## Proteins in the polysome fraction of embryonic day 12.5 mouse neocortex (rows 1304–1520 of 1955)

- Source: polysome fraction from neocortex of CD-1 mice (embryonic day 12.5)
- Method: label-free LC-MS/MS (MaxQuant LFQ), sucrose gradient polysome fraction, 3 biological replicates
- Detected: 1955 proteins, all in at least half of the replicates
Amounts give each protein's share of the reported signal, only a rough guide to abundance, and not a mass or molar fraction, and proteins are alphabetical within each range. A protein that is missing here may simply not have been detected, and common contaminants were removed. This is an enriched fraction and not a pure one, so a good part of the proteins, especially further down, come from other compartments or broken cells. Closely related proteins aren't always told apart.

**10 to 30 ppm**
- ATP-binding cassette sub-family B member 6 (Abcb6) [Q9DC29]  known location: cell membrane and mitochondrion
- ATP-binding cassette sub-family D member 1 (Abcd1) [P48410]  known location: peroxisome and mitochondrion
- Alkyldihydroxyacetonephosphate synthase, peroxisomal (Agps) [Q8C0I1]  known location: peroxisome
- Aldehyde dehydrogenase, mitochondrial (Aldh2) [P47738]  known location: mitochondrion
- Anaphase-promoting complex subunit 2 (Anapc2) [Q8BZQ7]
- Ankyrin repeat and LEM domain-containing protein 2 (Ankle2) [Q6P1H6]  known location: endoplasmic reticulum
- AP-2 complex subunit alpha-2 (Ap2a2) [P17427]  known location: cell membrane and membrane
- AP-2 complex subunit mu (Ap2m1) [P84091]  known location: cell membrane and membrane
- Apolipoprotein A-IV (Apoa4) [P06728]  known location: secreted
- DNA dC->dU-editing enzyme APOBEC-3 (Apobec3) [Q99J72]  known location: cytoplasm
- MICOS complex subunit Mic26 (Apoo) [Q9DCZ4]  known location: mitochondrion and endoplasmic reticulum
- Rho guanine nucleotide exchange factor 2 (Arhgef2) [Q60875]  known location: cytoplasm and cytoskeleton
- Armadillo repeat-containing protein 1 (Armc1) [Q9D7A8]  known location: cytoplasm and mitochondrion
- Armadillo repeat containing, X-linked 4 (Armcx4) [E9PWM3]
- Actin-related protein 2/3 complex subunit 2 (Arpc2) [Q9CVB6]  known location: cytoplasm and cytoskeleton
- Astrotactin-1 (Astn1) [Q61137]  known location: cell membrane and perikaryon
- Serine-protein kinase ATM (Atm) [Q62388]  known location: nucleus and cytoplasmic vesicle
- ATP synthase F(0) complex subunit k, mitochondrial (Atp5mk) [Q78IK2]  known location: mitochondrion
- V-type proton ATPase 16 kDa proteolipid subunit c (Atp6v0c) [P63082]  known location: cytoplasmic vesicle and clathrin-coated vesicle membrane
- V-type proton ATPase subunit D (Atp6v1d) [P57746]  known location: membrane and cytoplasmic vesicle
- Cell death regulator Aven (Aven) [Q9D9K3]  known location: endomembrane system
- Beta-1,3-galactosyltransferase 6 (B3galt6) [Q91Z92]  known location: Golgi
- Bcl-2-like protein 13 (Bcl2l13) [P59017]  known location: mitochondrion
- Bcl-2-associated transcription factor 1 (Bclaf1) [Q8K019]  known location: cytoplasm and nucleus
- Bleomycin hydrolase (Blmh) [Q8R016]  known location: cytoplasm and cytoplasmic granule
- BRI3-binding protein (Bri3bp) [Q8BXV2]  known location: mitochondrion
- Ribosome biogenesis protein BRX1 homolog (Brix1) [Q9DCA5]  known location: nucleus and nucleolus
- BTB/POZ domain-containing protein 17 (Btbd17) [Q9DB72]  known location: secreted
- Transcription factor BTF3 homolog 4 (Btf3l4) [Q9CQH7]
- Bystin (Bysl) [O54825]  known location: cytoplasm and nucleus
- Calcium/calmodulin-dependent protein kinase type II subunit gamma (Camk2g) [Q923T9]  known location: sarcoplasmic reticulum membrane
- Catalase (Cat) [P24270]  known location: peroxisome
- Girdin (Ccdc88a) [Q5SNZ0]  known location: cell membrane and cytoplasm
- Coiled-coil domain-containing protein 9 (Ccdc9) [Q8VC31]
- T-complex protein 1 subunit zeta-2 (Cct6b) [Q61390]  known location: cytoplasm
- Cyclin-dependent kinase 9 (Cdk9) [Q99J95]  known location: nucleus and cytoplasm
- Cell adhesion molecule-related/down-regulated by oncogenes (Cdon) [Q32MD9]  known location: cell membrane
- CUGBP Elav-like family member 2 (Celf2) [Q9Z0H4]  known location: nucleus and cytoplasm
- Centromere protein V (Cenpv) [Q9CXS4]  known location: chromosome and centromere
- CLIP-associating protein 2 (Clasp2) [Q8BRT1]  known location: cytoplasm and cytoskeleton
- Putative lipid scramblase CLPTM1 (Clptm1) [Q8VBZ3]  known location: membrane
- CCR4-NOT transcription complex subunit 2 (Cnot2) [Q8C5L3]  known location: cytoplasm and nucleus
- CCR4-NOT transcription complex subunit 6 (Cnot6) [Q8K3P5]  known location: cytoplasm and nucleus
- CCR4-NOT transcription complex subunit 7 (Cnot7) [Q60809]  known location: nucleus and cytoplasm
- COP9 signalosome complex subunit 4 (Cops4) [O88544]  known location: cytoplasm and nucleus
- Coatomer subunit zeta-1 (Copz1) [P61924]  known location: cytoplasm and Golgi
- Transcriptional repressor CTCF (Ctcf) [Q61164]  known location: nucleus and nucleoplasm
- Cytochrome P450 20A1 (Cyp20a1) [Q8BKE6]  known location: membrane
- Dystroglycan 1 (Dag1) [Q62165]  known location: secreted and extracellular space
- Lipoamide acyltransferase component of branched-chain alpha-keto acid dehydrogenase complex, mitochondrial (Dbt) [P53395]  known location: mitochondrion
- Spliceosome RNA helicase Ddx39b (Ddx39b) [Q9Z1N5]  known location: nucleus and cytoplasm
- ATP-dependent RNA helicase DDX3X (Ddx3x) [Q62167]  known location: cell membrane and nucleus
- ATP-dependent RNA helicase DHX15 (Dhx15) [O35286]  known location: nucleus and nucleolus
- Developmentally-regulated GTP-binding protein 1 (Drg1) [P32233]  known location: nucleus and cytoplasm
- Dystonin (Dst) [Q91ZU6]  known location: cytoplasm and cytoskeleton
- Etoposide-induced protein 2.4 (Ei24) [Q61070]  known location: nucleus and cytoplasm
- Eukaryotic translation initiation factor 1 (Eif1) [P48024]  known location: cytoplasm
- Endonuclease domain-containing 1 protein (Endod1) [Q8C522]  known location: secreted
- Exosome complex component RRP41 (Exosc4) [Q921I9]  known location: cytoplasm and nucleus
- Exosome complex component RRP45 (Exosc9) [Q9JHI7]  known location: cytoplasm and nucleus
- Phenylalanine--tRNA ligase alpha subunit (Farsa) [Q8C0C7]  known location: cytoplasm
- F-box/LRR-repeat protein 20 (Fbxl20) [Q9CZV8]  known location: cytoplasm
- F-box/WD repeat-containing protein 11 (Fbxw11) [Q5SRY7]  known location: cytoplasm and nucleus
- Leucine-rich repeat transmembrane protein FLRT2 (Flrt2) [Q8BLU0]  known location: cell membrane and endoplasmic reticulum
- Leucine-rich repeat transmembrane protein FLRT3 (Flrt3) [Q8BGT1]  known location: cell membrane and presynaptic cell membrane
- Fibronectin (Fn1) [P11276]  known location: secreted and extracellular space
- FRY like transcription coactivator (Fryl) [F8VQ05]
- Fascin (Fscn1) [Q61553]  known location: cytoplasm and cytosol
- Tyrosine-protein kinase Fyn (Fyn) [P39688]  known location: cytoplasm and nucleus
- N-acetylgalactosaminyltransferase 7 (Galnt7) [Q80VA0]  known location: Golgi
- Neuromodulin (Gap43) [P06837]  known location: cell membrane and cell projection
- Lysosomal acid glucosylceramidase (Gba1) [P17439]  known location: lysosome
- Homeobox protein GBX-2 (Gbx2/Gbx1) [P48031]  known location: nucleus
- Rab GDP dissociation inhibitor beta (Gdi2) [Q61598]  known location: cytoplasm and membrane
- GRB10-interacting GYF protein 2 (Gigyf2) [Q6Y7W8]
- Guanine nucleotide-binding protein-like 3-like protein (Gnl3l) [Q6PGG6]  known location: nucleus and nucleolus
- Golgin subfamily A member 2 (Golga2) [Q921M4]  known location: Golgi and endoplasmic reticulum
- Integral membrane protein GPR180 (Gpr180) [Q8BPS4]  known location: membrane
- General transcription factor 3C polypeptide 2 (Gtf3c2) [D3Z7I0]
- General transcription factor IIIC, polypeptide 3 (Gtf3c3) [Q3TMP1]
- HECT-type E3 ubiquitin transferase (Herc1) [E9PZP8]
- Heterogeneous nuclear ribonucleoprotein U-like protein 2 (Hnrnpul2) [Q00PI9]  known location: nucleus
- Inhibitor of Bruton tyrosine kinase (Ibtk) [Q6ZPR6]  known location: cytoplasm and membrane
- Isocitrate dehydrogenase [NAD] subunit alpha, mitochondrial (Idh3a) [Q9D6R2]  known location: mitochondrion
- Importin-7 (Ipo7) [Q9EPL8]  known location: cytoplasm and nucleus
- IQ motif and SEC7 domain-containing protein 1 (Iqsec1) [Q8R0S2]  known location: cytoplasm and nucleus
- Immunoglobulin superfamily containing leucine-rich repeat protein 2 (Islr2) [Q5RKR3]  known location: cell membrane
- Inositol 1,4,5-trisphosphate-gated calcium channel ITPR1 (Itpr1) [P11881]  known location: endoplasmic reticulum and cytoplasmic vesicle
- Kinesin-like protein KIF2A (Kif2a) [P28740]  known location: cytoplasm and cytoskeleton
- Kinesin-1 heavy chain (Kif5b) [Q61768]  known location: cytoplasm and cytoskeleton
- Importin subunit alpha-1 (Kpna2) [P52293]  known location: cytoplasm and nucleus
- Lysosome-associated membrane glycoprotein 2 (Lamp2) [P17047]  known location: lysosome and endosome membrane
- Cytosol aminopeptidase (Lap3) [Q9CPY7]  known location: cytoplasm
- L-lactate dehydrogenase B chain (Ldhb) [P16125]  known location: cytoplasm and mitochondrion
- VIP36-like protein (Lman2l) [P59481]  known location: endoplasmic reticulum and Golgi
- Lamin-B2 (Lmnb2) [P21619]  known location: nucleus
- Leucyl-cystinyl aminopeptidase (Lnpep) [Q8C129]  known location: cell membrane and endomembrane system
- Endoplasmic reticulum junction formation protein lunapark (Lnpk) [Q7TQ95]  known location: endoplasmic reticulum
- Leucine-rich repeat-containing protein 49 (Lrrc49) [Q91YK0]  known location: cytoplasm and cytoskeleton
- Lymphocyte antigen 6H (Ly6h) [Q9WUC3]  known location: cell membrane
- Microtubule-actin cross-linking factor 1, isoforms 1/2/3/4 (Macf1) [Q9QXZ0]  known location: cytoplasm and cytoskeleton
- Melanoma-associated antigen H1 (Mageh1) [Q9NWG9]
- Mitochondrial antiviral-signaling protein (Mavs) [Q8VCF0]  known location: mitochondrion and peroxisome
- Membrane-bound glycerophospholipid O-acyltransferase 2 (Mboat2) [Q8R3I2]  known location: endoplasmic reticulum
- Mitochondrial calcium uniporter regulator 1 (Mcur1) [Q9CXD6]  known location: mitochondrion
- Lactadherin (Mfge8) [P21956]  known location: membrane and secreted
- Microsomal glutathione S-transferase 1 (Mgst1) [Q91VS7]  known location: endoplasmic reticulum and mitochondrion
- ER membrane protein complex subunit 5 (Mmgt1) [Q8K273]  known location: endoplasmic reticulum and Golgi
- Motile sperm domain-containing protein 1 (Mospd1) [Q8VEL0]  known location: endoplasmic reticulum and Golgi
- Large ribosomal subunit protein mL48 (Mrpl48) [Q8JZS9]  known location: mitochondrion
- Large ribosomal subunit protein mL54 (Mrpl54) [Q9CPW3]  known location: mitochondrion
- Metastasis associated 1 (Mta1) [F8WHY8]
- Mitochondrial fission regulator 1-like (Mtfr1l) [Q9CWE0]  known location: mitochondrion
- C-1-tetrahydrofolate synthase, cytoplasmic (Mthfd1) [Q922D8]  known location: cytoplasm
- Serine/threonine-protein kinase mTOR (Mtor) [Q9JLN9]  known location: lysosome and endoplasmic reticulum
- Unconventional myosin-XVIIIa (Myo18a) [Q9JMH9]  known location: Golgi and cytoplasm
- Neuroblastoma amplified sequence (Nbas) [E9Q411]
- Nuclear receptor coactivator 4 (Ncoa4) [Q5U4H9]  known location: cytoplasmic vesicle and autophagosome
- MKI67 FHA domain-interacting nucleolar phosphoprotein (Nifk) [Q91VE6]  known location: nucleus and nucleolus
- NF-kappa-B-repressing factor (Nkrf) [Q8BY02]  known location: nucleus and nucleolus
- 60S ribosomal export protein NMD3 (Nmd3) [Q99L48]  known location: cytoplasm and nucleus
- Polynucleotide 5'-hydroxyl-kinase NOL9 (Nol9) [Q3TZX8]  known location: nucleus and nucleolus
- Nucleolar protein 9 (Nop9) [Q8BMC4]
- GTPase NRas (Nras) [P08556]  known location: cell membrane and Golgi
- Ribosome biogenesis protein NSA2 homolog (Nsa2) [Q9CR47]  known location: nucleus and nucleolus
- Vesicle-fusing ATPase (Nsf) [P46460]  known location: cytoplasm
- Oxysterol-binding protein-related protein 5 (Osbpl5) [Q9ER64]  known location: endoplasmic reticulum
- Mitochondrial inner membrane protein OXA1L (Oxa1l) [Q8BGA9]  known location: mitochondrion
- Protein polybromo-1 (Pbrm1) [Q8BSQ9]  known location: nucleus
- Proliferating cell nuclear antigen (Pcna) [P17918]  known location: nucleus
- Prefoldin subunit 1 (Pfdn1) [Q9CWM4]
- Phosphoglycerate mutase 1 (Pgam1) [Q9DBJ1]
- GPI ethanolamine phosphate transferase 3, catalytic subunit (Pigo) [Q9JJI6]  known location: endoplasmic reticulum
- Type 1 phosphatidylinositol 4,5-bisphosphate 4-phosphatase (Pip4p1) [Q3TWL2]  known location: late endosome membrane and lysosome
- Proteolipid protein 2 (Plp2) [Q9R1Q7]  known location: membrane
- DNA-directed RNA polymerase II subunit RPB1 (Polr2a) [P08775]  known location: nucleus and cytoplasm
- Protein O-linked-mannose beta-1,4-N-acetylglucosaminyltransferase 2 (Pomgnt2) [Q8BW41]  known location: endoplasmic reticulum
- Serine/threonine-protein phosphatase PP1-gamma catalytic subunit (Ppp1cc) [P63087]  known location: cytoplasm and nucleus
- Serine/threonine-protein phosphatase 2A 55 kDa regulatory subunit B alpha isoform (Ppp2r2a) [Q6P1F6]
- cAMP-dependent protein kinase catalytic subunit alpha (Prkaca) [P05132]  known location: cytoplasm and cell membrane
- cAMP-dependent protein kinase type II-alpha regulatory subunit (Prkar2a) [P12367]  known location: cytoplasm and cell membrane
- Prominin-1 (Prom1) [O54990]  known location: apical cell membrane and cell projection
- Ribose-phosphate pyrophosphokinase 2 (Prps2) [Q9CS42]
- Proteasome assembly chaperone 1 (Psmg1) [Q9JK23]  known location: cytoplasm and endoplasmic reticulum
- Receptor-type tyrosine-protein phosphatase alpha (Ptpra) [P18052]  known location: cell membrane and cell junction
- Ras-related protein Rab-12 (Rab12) [P35283]  known location: recycling endosome membrane and lysosome
- Ras-related protein Rab-31 (Rab31) [Q921E2]  known location: early endosome and Golgi
- Ras-related protein Rab-5B (Rab5b) [P61021]  known location: cell membrane and early endosome membrane
- Ras-related protein Rab-9A (Rab9a) [Q9R0M6]  known location: cell membrane and endoplasmic reticulum
- Histone-binding protein RBBP7 (Rbbp7) [Q60973]  known location: nucleus
- Rho-related GTP-binding protein RhoG (Rhog) [P84096]  known location: cell membrane
- RING finger protein 214 (Rnf214) [Q8BFU3]
- Ribonuclease P protein subunit p25-like protein (Rpp25l) [Q99JH1]  known location: nucleus
- Ras-related protein R-Ras2 (Rras2) [P62071]  known location: cell membrane and Golgi
- Acyl-CoA desaturase 1 (Scd1/Scd3/Scd2) [P13516]  known location: endoplasmic reticulum and microsome membrane
- Protein SEC13 homolog (Sec13) [Q9D1M0]  known location: cytoplasmic vesicle and copii-coated vesicle membrane
- Vesicle-trafficking protein SEC22a (Sec22a) [Q8BH47]  known location: endoplasmic reticulum
- Sentrin-specific protease 3 (Senp3) [Q9EP97]  known location: nucleus and nucleolus
- Septin-11 (Septin11) [Q8C1B7]  known location: cytoplasm and cytoskeleton
- Serpin H1 (Serpinh1) [P19324]  known location: endoplasmic reticulum
- Splicing factor 3A subunit 3 (Sf3a3) [Q9D554]  known location: nucleus
- Splicing factor 3B subunit 4 (Sf3b4) [Q8QZY9]  known location: nucleus
- Sphingosine-1-phosphate lyase 1 (Sgpl1) [Q8R0X7]  known location: endoplasmic reticulum
- Tyrosine-protein phosphatase non-receptor type substrate 1 (Sirpa) [P97797]  known location: membrane
- Sickle tail protein (Skt) [A2AQ25]  known location: cytoplasm and cytoskeleton
- Solute carrier family 12 member 4 (Slc12a4) [Q9JIS8]  known location: cell membrane
- Mitochondrial adenyl nucleotide antiporter SLC25A24 (Slc25a24) [Q8BMD8]  known location: mitochondrion
- Proton-coupled zinc antiporter SLC30A5 (Slc30a5) [Q8R4H9]  known location: Golgi and cytoplasmic vesicle
- CMP-sialic acid transporter (Slc35a1) [Q61420]  known location: Golgi
- Solute carrier family 35 member F1 (Slc35f1) [Q8BGK5]  known location: cytoplasmic vesicle and secretory vesicle
- Y+L amino acid transporter 2 (Slc7a6) [Q8BGK6]  known location: cell membrane
- SWI/SNF complex subunit SMARCC1 (Smarcc1) [P97496]  known location: nucleus and cytoplasm
- WD40 repeat-containing protein SMU1 (Smu1) [Q3UKJ7]  known location: cytoplasm and nucleus
- SNW domain-containing protein 1 (Snw1) [Q9CSN1]  known location: nucleus
- Sorbin and SH3 domain-containing protein 2 (Sorbs2) [Q3UTJ2]  known location: cytoplasm and perinuclear region
- SRC kinase signaling inhibitor 1 (Srcin1) [B1AQX9]
- Signal recognition particle 19 kDa protein (Srp19) [Q9D7A6]  known location: cytoplasm and nucleus
- Serine/arginine repetitive matrix protein 2 (Srrm2) [Q8BTI8]  known location: nucleus
- Serine/arginine-rich splicing factor 5 (Srsf5) [O35326]  known location: nucleus
- Stomatin (Stom) [P54116]  known location: cell membrane and cytoplasm
- Striatin-interacting protein 1 (Strip1) [Q8C079]  known location: cytoplasm
- Syntaxin-6 (Stx6) [Q9JKK1]  known location: Golgi and recycling endosome membrane
- Transcription elongation factor SPT6 (Supt6h) [Q62383]  known location: nucleus
- Surfeit locus protein 4 (Surf4) [Q64310]  known location: endoplasmic reticulum and Golgi
- Synaptotagmin-7 (Syt7) [Q9R0N7]  known location: cell membrane and presynaptic cell membrane
- THO complex subunit 3 (Thoc3) [Q8VE80]  known location: nucleus
- THO complex subunit 6 homolog (Thoc6) [Q5U4D9]  known location: nucleus
- Mitochondrial import inner membrane translocase subunit Tim13 (Timm13) [P62075]  known location: mitochondrion
- Mitochondrial import inner membrane translocase subunit Tim23 (Timm23) [Q9WTQ8]  known location: mitochondrion
- TM2 domain-containing protein 2 (Tm2d2) [Q8R0I4]  known location: membrane
- Transmembrane emp24 domain-containing protein 5 (Tmed5) [Q9CXE7]  known location: endoplasmic reticulum and Golgi
- Transmembrane protein 120A (Tmem120a) [Q8C1E7]  known location: cell membrane and nucleus
- Transmembrane protein 87A (Tmem87a) [Q8BXN9]  known location: cell membrane and Golgi
- Transportin-1 (Tnpo1) [Q8BFY9]  known location: cytoplasm and nucleus
- Tubulin polyglutamylase complex subunit 1 (Tpgs1) [Q99MS8]  known location: cytoplasm and cytoskeleton
- Tropomyosin 3, related sequence 7 (Tpm3-rs7) [D3Z2H9]
- Translin (Tsn) [Q62348]  known location: cytoplasm and nucleus
- Thioredoxin domain-containing protein 15 (Txndc15) [Q6P6J9]  known location: cell projection and cilium membrane
- Splicing factor U2AF 35 kDa subunit (U2af1) [Q9D883]  known location: nucleus
- Ubiquitin-associated protein 2-like (Ubap2l) [Q80X50]  known location: nucleus and chromosome
- Ufm1-specific protease 2 (Ufsp2) [Q99K23]  known location: endoplasmic reticulum and cytoplasm
- Ceramide glucosyltransferase (Ugcg) [O88693]  known location: Golgi
- U3 small nucleolar RNA-associated protein 18 homolog (Utp18) [Q5SSI6]  known location: nucleus and nucleolus
- rRNA-processing protein UTP23 homolog (Utp23) [Q9CX11]  known location: nucleus and nucleolus
- Prefoldin subunit 3 (Vbp1) [P61759]  known location: cytoplasm and nucleus
- Vezatin (Vezt) [D3Z4E6]
- Vacuolar ATPase assembly protein VMA12 (Vma12) [Q5SYH2]  known location: cytoplasmic vesicle and copi-coated vesicle membrane
- GATOR2 complex protein WDR59 (Wdr59) [Q8C0M0]  known location: lysosome
- Protein YIF1A (Yif1a) [Q91XB7]  known location: endoplasmic reticulum and Golgi
- YTH domain-containing family protein 3 (Ythdf3) [Q8BYK6]  known location: cytoplasm and cytosol
- Zinc finger CCCH domain-containing protein 15 (Zc3h15) [Q3TIV5]  known location: cytoplasm and nucleus
- Zinc finger protein 41 (Zfp41) [Q02526]  known location: nucleus
- Zinc finger protein 871 (Zfp871) [Q80XN4]
- Zinc finger protein-like 1 (Zfpl1) [Q9DB43]  known location: Golgi
- Zinc finger RNA-binding protein (Zfr) [O88532]  known location: nucleus and cytoplasm
- Zinc finger protein 48 (Znf48) [Q3US17]  known location: nucleus
- Protein ZNRD2 (Znrd2) [P56873]  known location: cytoplasm